**SEPTIN1, Septin, Sus scrofa**

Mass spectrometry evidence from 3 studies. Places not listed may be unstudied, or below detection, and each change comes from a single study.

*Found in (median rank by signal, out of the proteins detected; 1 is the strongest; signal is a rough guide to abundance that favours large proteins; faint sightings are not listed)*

- lung: #2500 of 6100 (1 study)
- jejunum: #1900 of 3500 (1 study)
- lung: #2700 of 4600 (1 study)